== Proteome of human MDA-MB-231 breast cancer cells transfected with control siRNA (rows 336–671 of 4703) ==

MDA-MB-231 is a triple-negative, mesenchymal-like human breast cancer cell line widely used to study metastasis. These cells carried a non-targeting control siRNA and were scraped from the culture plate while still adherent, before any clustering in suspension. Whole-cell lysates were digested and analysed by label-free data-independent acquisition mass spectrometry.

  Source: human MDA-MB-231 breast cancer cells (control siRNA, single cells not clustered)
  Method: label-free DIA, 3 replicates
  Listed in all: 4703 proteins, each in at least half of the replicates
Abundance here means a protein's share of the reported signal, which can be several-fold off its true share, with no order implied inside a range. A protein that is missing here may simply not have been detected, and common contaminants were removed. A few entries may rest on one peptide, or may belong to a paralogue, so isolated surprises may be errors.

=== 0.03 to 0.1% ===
Very long-chain specific acyl-CoA dehydrogenase, mitochondrial (ACADVL); Actin, alpha skeletal muscle (ACTA1); Adenosylhomocysteinase (AHCY); Fructose-bisphosphate aldolase C (ALDOC); THO complex subunit 4 (ALYREF); Acidic leucine-rich nuclear phosphoprotein 32 family member B (ANP32B); Rho GDP-dissociation inhibitor 1 (ARHGDIA); PRA1 family protein 3 (ARL6IP5); Actin-related protein 2/3 complex subunit 4 (ARPC4); Atlastin-3 (ATL3); ATP synthase F(1) complex subunit gamma, mitochondrial (ATP5F1C); ATP synthase F(0) complex subunit f, mitochondrial (ATP5MF); ATP synthase peripheral stalk subunit d, mitochondrial (ATP5PD); ATP synthase peripheral stalk subunit OSCP, mitochondrial (ATP5PO); BAG family molecular chaperone regulator 2 (BAG2); B-cell receptor-associated protein 31 (BCAP31); Multifunctional protein CAD (CAD); Macrophage-capping protein (CAPG); Caprin-1 (CAPRIN1); F-actin-capping protein subunit alpha-1 (CAPZA1); Caveolae-associated protein 1 (CAVIN1); T-complex protein 1 subunit beta (CCT2); T-complex protein 1 subunit gamma (CCT3); T-complex protein 1 subunit zeta (CCT6A); T-complex protein 1 subunit eta (CCT7).
CD63 antigen (CD63); HLA class II histocompatibility antigen gamma chain (CD74); CD82 antigen (CD82); Cell division control protein 42 homolog (CDC42); Clathrin light chain A (CLTA); Cytochrome c oxidase subunit 6C (COX6C); Exportin-2 (CSE1L); Src substrate cortactin (CTTN); Cullin-1 (CUL1); NADH-cytochrome b5 reductase 3 (CYB5R3); Cytochrome c1, heme protein, mitochondrial (CYC1); Protein DEK (DEK); Derlin-1 (DERL1); Desmin (DES); Dihydrolipoyllysine-residue acetyltransferase component of pyruvate dehydrogenase complex, mitochondrial (DLAT); 3-beta-hydroxysteroid-Delta(8),Delta(7)-isomerase (EBP); Enoyl-CoA hydratase, mitochondrial (ECHS1); EH domain-containing protein 1 (EHD1); Eukaryotic translation initiation factor 2 subunit 1 (EIF2S1); Eukaryotic translation initiation factor 3 subunit A (EIF3A); Eukaryotic translation initiation factor 3 subunit C (EIF3C); Eukaryotic translation initiation factor 3 subunit F (EIF3F); Eukaryotic translation initiation factor 6 (EIF6); ELAV-like protein 1 (ELAVL1); Enhancer of rudimentary homolog (ERH).
Electron transfer flavoprotein subunit alpha, mitochondrial (ETFA); Flap endonuclease 1 (FEN1); Peptidyl-prolyl cis-trans isomerase FKBP2 (FKBP2); Filamin-A (FLNA); Filamin-B (FLNB); Rab GDP dissociation inhibitor beta (GDI2); Glutamate dehydrogenase 1, mitochondrial (GLUD1); Glucose-6-phosphate isomerase (GPI); Glutathione S-transferase omega-1 (GSTO1); Trifunctional enzyme subunit alpha, mitochondrial (HADHA); Trifunctional enzyme subunit beta, mitochondrial (HADHB); Histone deacetylase 1 (HDAC1); Hexokinase-1 (HK1); HLA class II histocompatibility antigen, DRB1 beta chain (HLA-DRB1); Heterogeneous nuclear ribonucleoprotein A0 (HNRNPA0); Heterogeneous nuclear ribonucleoprotein A/B (HNRNPAB); Heterogeneous nuclear ribonucleoprotein F (HNRNPF); Heterogeneous nuclear ribonucleoprotein L (HNRNPL); Heterogeneous nuclear ribonucleoprotein U-like protein 2 (HNRNPUL2); Hippocalcin-like protein 1 (HPCAL1); 3-hydroxyacyl-CoA dehydrogenase type-2 (HSD17B10); Heat shock 70 kDa protein 13 (HSPA13); MICOS complex subunit MIC60 (IMMT); Ras GTPase-activating-like protein IQGAP1 (IQGAP1); Integrin alpha-2 (ITGA2).
Integrin alpha-5 (ITGA5); Integrin alpha-6 (ITGA6); Importin subunit beta-1 (KPNB1); Delta(14)-sterol reductase LBR (LBR); Galectin-3-binding protein (LGALS3BP); Vesicular integral-membrane protein VIP36 (LMAN2); Lamin-B1 (LMNB1); Lamin-B2 (LMNB2); Membrane-bound acylglycerophosphatidylinositol O-acyltransferase MBOAT7 (MBOAT7); Malate dehydrogenase, cytoplasmic (MDH1); Microsomal glutathione S-transferase 1 (MGST1); Proliferation marker protein Ki-67 (MKI67); Matrix metalloproteinase-14 (MMP14); Mitochondrial carrier homolog 2 (MTCH2); Myosin regulatory light chain 12B (MYL12B); Myoferlin (MYOF); Nicotinamide phosphoribosyltransferase (NAMPT); Neutral cholesterol ester hydrolase 1 (NCEH1); NADH dehydrogenase [ubiquinone] iron-sulfur protein 3, mitochondrial (NDUFS3); NADH dehydrogenase [ubiquinone] flavoprotein 2, mitochondrial (NDUFV2); Nucleolar and coiled-body phosphoprotein 1 (NOLC1); Nucleolar protein 58 (NOP58); Cleavage and polyadenylation specificity factor subunit 5 (NUDT21); Oligosaccharyltransferase complex subunit OSTC (OSTC); Proliferation-associated protein 2G4 (PA2G4).
Polyadenylate-binding protein 4 (PABPC4); Proliferating cell nuclear antigen (PCNA); Pyruvate dehydrogenase E1 component subunit alpha, somatic form, mitochondrial (PDHA1); Pyruvate dehydrogenase E1 component subunit beta, mitochondrial (PDHB); ATP-dependent 6-phosphofructokinase, platelet type (PFKP); Membrane-associated progesterone receptor component 1 (PGRMC1); Peptidyl-prolyl cis-trans isomerase F, mitochondrial (PPIF); Peptidyl-prolyl cis-trans isomerase-like 4 (PPIL4); Serine/threonine-protein phosphatase PP1-gamma catalytic subunit (PPP1CC); Serine/threonine-protein phosphatase 2A 65 kDa regulatory subunit A alpha isoform (PPP2R1A); Peroxiredoxin-2 (PRDX2); DNA-dependent protein kinase catalytic subunit (PRKDC); Proteasome subunit alpha type-1 (PSMA1); Proteasome subunit alpha type-4 (PSMA4); Proteasome subunit alpha type-7 (PSMA7); 26S proteasome regulatory subunit 4 (PSMC1); 26S proteasome regulatory subunit 7 (PSMC2); 26S proteasome regulatory subunit 6B (PSMC4); 26S proteasome regulatory subunit 10B (PSMC6); Poly(U)-binding-splicing factor PUF60 (PUF60); Ras-related protein Rab-10 (RAB10); Ras-related protein Rab-14 (RAB14); Ras-related protein Rab-1B (RAB1B); Ras-related protein Rab-6A (RAB6A); Ras-related C3 botulinum toxin substrate 2 (RAC2).
Histone-binding protein RBBP4 (RBBP4); GTP-binding protein Rheb (RHEB); Large ribosomal subunit protein eL15 (RPL15); Large ribosomal subunit protein eL20 (RPL18A); Large ribosomal subunit protein eL21 (RPL21); Large ribosomal subunit protein eL28 (RPL28); Large ribosomal subunit protein eL32 (RPL32); Small ribosomal subunit protein eS24 (RPS24); Ribosome-binding protein 1 (RRBP1); Ribosomal L1 domain-containing protein 1 (RSL1D1); Scaffold attachment factor B1 (SAFB); Sterol carrier protein 2 (SCP2); Succinate dehydrogenase [ubiquinone] iron-sulfur subunit, mitochondrial (SDHB); Signal peptidase complex catalytic subunit SEC11A (SEC11A); Protein transport protein Sec61 subunit beta (SEC61B); Protein SET (SET); Splicing factor 1 (SF1); Splicing factor 3B subunit 1 (SF3B1); Electrogenic aspartate/glutamate antiporter SLC25A13, mitochondrial (SLC25A13); Amino acid transporter heavy chain SLC3A2 (SLC3A2); Equilibrative nucleobase transporter 1 (SLC43A3); Small nuclear ribonucleoprotein Sm D1 (SNRPD1); Superoxide dismutase [Mn], mitochondrial (SOD2); Spectrin alpha chain, non-erythrocytic 1 (SPTAN1); Sulfide:quinone oxidoreductase, mitochondrial (SQOR).
Sequestosome-1 (SQSTM1); Serine/arginine repetitive matrix protein 2 (SRRM2); Single-stranded DNA-binding protein, mitochondrial (SSBP1); Dolichyl-diphosphooligosaccharide--protein glycosyltransferase subunit STT3B (STT3B); Activated RNA polymerase II transcriptional coactivator p15 (SUB1); FACT complex subunit SPT16 (SUPT16H); Surfeit locus protein 4 (SURF4); Synaptogyrin-2 (SYNGR2); Transaldolase (TALDO1); Tapasin (TAPBP); Thyroid hormone receptor-associated protein 3 (THRAP3); Transmembrane emp24 domain-containing protein 9 (TMED9); Transmembrane protein 33 (TMEM33); Transmembrane protein 43 (TMEM43); DNA topoisomerase 1 (TOP1); DNA topoisomerase 2-alpha (TOP2A); Tumor protein D54 (TPD52L2); Transformer-2 protein homolog beta (TRA2B); Heat shock protein 75 kDa, mitochondrial (TRAP1); Splicing factor U2AF 65 kDa subunit (U2AF2); Ubiquitin-like modifier-activating enzyme 1 (UBA1); Ubiquitin-conjugating enzyme E2 N (UBE2N); Cytochrome b-c1 complex subunit 9 (UQCR10); Putative cytochrome b-c1 complex subunit Rieske-like protein 1 (UQCRFS1P1).

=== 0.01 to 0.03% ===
Apoptotic chromatin condensation inducer in the nucleus (ACIN1); Aconitate hydratase, mitochondrial (ACO2); Cytosolic acyl coenzyme A thioester hydrolase (ACOT7); Actin, cytoplasmic 2 (ACTG1); Alpha-actinin-1 (ACTN1); Adhesion G protein-coupled receptor E5 (ADGRE5); Proteasomal ubiquitin receptor ADRM1 (ADRM1); Adenylate kinase 2, mitochondrial (AK2); Delta-1-pyrroline-5-carboxylate synthase (ALDH18A1); Aldehyde dehydrogenase, mitochondrial (ALDH2); AP-2 complex subunit alpha-1 (AP2A1); AP-2 complex subunit mu (AP2M1).
Coatomer subunit delta (ARCN1); ADP-ribosylation factor 6 (ARF6); Arfaptin-1 (ARFIP1); ADP-ribosylation factor-like protein 1 (ARL1); ATPase family AAA domain-containing protein 3A (ATAD3A); Plasma membrane calcium-transporting ATPase 1 (ATP2B1); ATP synthase peripheral stalk subunit b, mitochondrial (ATP5PB); Calpain-2 catalytic subunit (CAPN2); Calpain small subunit 1 (CAPNS1); F-actin-capping protein subunit beta (CAPZB); CD151 antigen (CD151); Leukocyte surface antigen CD47 (CD47).
CUB domain-containing protein 1 (CDCP1); Choline/ethanolaminephosphotransferase 1 (CEPT1); Calcineurin B homologous protein 1 (CHP1); CDGSH iron-sulfur domain-containing protein 2 (CISD2); Collagen alpha-1(VI) chain (COL6A1); Procollagen galactosyltransferase 1 (COLGALT1); Coatomer subunit alpha (COPA); Coatomer subunit beta (COPB1); Coatomer subunit beta' (COPB2); Coronin-1C (CORO1C); Carboxypeptidase D (CPD); Oxygen-dependent coproporphyrinogen-III oxidase, mitochondrial (CPOX).
Cathepsin B (CTSB); Dolichyl-diphosphooligosaccharide--protein glycosyltransferase subunit DAD1 (DAD1); Aspartate--tRNA ligase, cytoplasmic (DARS1); Probable ATP-dependent RNA helicase DDX6 (DDX6); ATP-dependent RNA helicase DHX15 (DHX15); Dihydrolipoyl dehydrogenase, mitochondrial (DLD); Dynamin-2 (DNM2); Cytoplasmic dynein 1 heavy chain 1 (DYNC1H1); Elongation factor 1-alpha 2 (EEF1A2); EF-hand domain-containing protein D2 (EFHD2); Eukaryotic translation initiation factor 3 subunit D (EIF3D); Eukaryotic translation initiation factor 3 subunit E (EIF3E).
Eukaryotic translation initiation factor 3 subunit L (EIF3L); Eukaryotic initiation factor 4A-III (EIF4A3); Eukaryotic translation initiation factor 4 gamma 1 (EIF4G1); Eukaryotic translation initiation factor 4H (EIF4H); Gamma-enolase (ENO2); Ephrin type-A receptor 2 (EPHA2); Epoxide hydrolase 1 (EPHX1); ERO1-like protein alpha (ERO1A); Electron transfer flavoprotein subunit beta (ETFB); FAS-associated factor 2 (FAF2); Fumarate hydratase, mitochondrial (FH); Filamin-C (FLNC).
Far upstream element-binding protein 1 (FUBP1); RNA-binding protein FXR1 (FXR1); Ras GTPase-activating protein-binding protein 1 (G3BP1); Trifunctional purine biosynthetic protein adenosine-3 (GART); Lactoylglutathione lyase (GLO1); Glycerol-3-phosphate dehydrogenase, mitochondrial (GPD2); Glutathione S-transferase P (GSTP1); Adenosine 5'-monophosphoramidase HINT1 (HINT1); HLA class II histocompatibility antigen, DR alpha chain (HLA-DRA); Non-histone chromosomal protein HMG-17 (HMGN2); Homeobox protein HMX3 (HMX3); Heterogeneous nuclear ribonucleoprotein H3 (HNRNPH3).
Estradiol 17-beta-dehydrogenase 11 (HSD17B11); Heat shock protein 105 kDa (HSPH1); Ubiquitin-like protein ISG15 (ISG15); Integrin beta-4 (ITGB4); Lethal(2) giant larvae protein homolog 1 (LLGL1); Lon protease homolog, mitochondrial (LONP1); Microtubule-associated protein RP/EB family member 1 (MAPRE1); Myristoylated alanine-rich C-kinase substrate (MARCKS); DNA replication licensing factor MCM5 (MCM5); Mannosyl-oligosaccharide glucosidase (MOGS); Myb/SANT-like DNA-binding domain-containing protein 2 (MSANTD2); Mitochondrial carrier homolog 1 (MTCH1).
Major vault protein (MVP); Unconventional myosin-Ic (MYO1C); Alpha-soluble NSF attachment protein (NAPA); Nicastrin (NCSTN); NADH dehydrogenase [ubiquinone] 1 alpha subcomplex subunit 13 (NDUFA13); NADH dehydrogenase [ubiquinone] 1 beta subcomplex subunit 10 (NDUFB10); NAD(P) transhydrogenase, mitochondrial (NNT); 28S rRNA (cytosine(4447)-C(5))-methyltransferase (NOP2); GTPase NRas (NRAS); Sterol-4-alpha-carboxylate 3-dehydrogenase, decarboxylating (NSDHL); Nucleoporin Nup37 (NUP37); Polyadenylate-binding protein 2 (PABPN1).
RNA polymerase II-associated factor 1 homolog (PAF1); Parkinson disease protein 7 (PARK7); Poly [ADP-ribose] polymerase 1 (PARP1); Alpha-parvin (PARVA); Pyruvate carboxylase, mitochondrial (PC); Protein-L-isoaspartate(D-aspartate) O-methyltransferase (PCMT1); Phosphatidylethanolamine-binding protein 1 (PEBP1); Membrane-associated progesterone receptor component 2 (PGRMC2); Proteolipid protein 2 (PLP2); Plastin-3 (PLS3); Podocalyxin (PODXL); Serine/threonine-protein phosphatase 2A catalytic subunit alpha isoform (PPP2CA).
Peroxiredoxin-4 (PRDX4); U4/U6 small nuclear ribonucleoprotein Prp4 (PRPF4); Proteasome subunit alpha type-6 (PSMA6); Proteasome subunit beta type-1 (PSMB1); Proteasome subunit beta type-2 (PSMB2); 26S proteasome non-ATPase regulatory subunit 11 (PSMD11); 26S proteasome non-ATPase regulatory subunit 2 (PSMD2); Focal adhesion kinase 1 (PTK2); Tyrosine-protein phosphatase non-receptor type 1 (PTPN1); Glycogen phosphorylase, brain form (PYGB); Ras-related protein Rab-2A (RAB2A); Rac GTPase-activating protein 1 (RACGAP1).
UV excision repair protein RAD23 homolog B (RAD23B); RNA-binding protein 3 (RBM3); Regulator of chromosome condensation (RCC1); Ribonuclease inhibitor (RNH1); RNA-binding protein with serine-rich domain 1 (RNPS1); Large ribosomal subunit protein eL29 (RPL29); Small ribosomal subunit protein eS17 (RPS17); Reticulon-3 (RTN3); SAP domain-containing ribonucleoprotein (SARNP); Syntenin-1 (SDCBP); Vesicle-trafficking protein SEC22b (SEC22B); Protein transport protein Sec61 subunit alpha isoform 1 (SEC61A1).
SERPINE1 mRNA-binding protein 1 (SERBP1); Splicing factor 3B subunit 2 (SF3B2); Sideroflexin-1 (SFXN1); Staphylococcal nuclease domain-containing protein 1 (SND1); U2 small nuclear ribonucleoprotein A' (SNRPA1); Superoxide dismutase [Cu-Zn] (SOD1); Spectrin beta chain, non-erythrocytic 1 (SPTBN1); Signal recognition particle 14 kDa protein (SRP14); Signal recognition particle 9 kDa protein (SRP9); Serine/arginine-rich splicing factor 10 (SRSF10); Serine/arginine-rich splicing factor 6 (SRSF6); FACT complex subunit SSRP1 (SSRP1).
Stomatin-like protein 2, mitochondrial (STOML2); Small ubiquitin-related modifier 4 (SUMO4); T-complex protein 1 subunit alpha (TCP1); Talin-1 (TLN1); Transmembrane 9 superfamily member 4 (TM9SF4); Thioredoxin-related transmembrane protein 1 (TMX1); TNFAIP3-interacting protein 1 (TNIP1); Mitochondrial import receptor subunit TOM70 (TOMM70); Torsin-1A-interacting protein 1 (TOR1AIP1); Tropomyosin alpha-3 chain (TPM3); Translocator protein (TSPO); Titin (TTN).
Splicing factor U2AF 35 kDa subunit (U2AF1); Ubiquitin-conjugating enzyme E2 variant 1 (UBE2V1); Vesicle-associated membrane protein-associated protein B/C (VAPB); Vacuolar ATPase assembly integral membrane protein VMA21 (VMA21); Y-box-binding protein 1 (YBX1); 14-3-3 protein gamma (YWHAG).